ADF3 Actin-depolymerizing factor 3 in Zea mays [Q41764]

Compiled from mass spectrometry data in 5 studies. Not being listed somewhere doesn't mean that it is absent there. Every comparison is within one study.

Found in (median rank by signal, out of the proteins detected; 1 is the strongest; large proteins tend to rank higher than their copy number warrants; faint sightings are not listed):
* leaf — no. 490 of 1400 (2 studies, 280 to 690)
* leaf (Zea mays with Bipolaris maydis) — no. 400 of 680 (1 study)

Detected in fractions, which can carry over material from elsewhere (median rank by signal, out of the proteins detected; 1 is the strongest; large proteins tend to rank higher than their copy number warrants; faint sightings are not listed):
* leaf, depleted of abundant proteins — no. 190 of 2100 (1 study)
* root, soluble fraction — no. 190 of 1100 (1 study)

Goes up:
* leaves of popcorn maize seedlings of the osmotic-tolerant inbred line 1824-2 | PEG osmotic stress vs control in tolerant line | 2.5-fold (n=3)
* leaves of popcorn maize seedlings of the osmotic-sensitive inbred line 1877-3 | PEG osmotic stress vs control in sensitive line | 1.8-fold (n=3)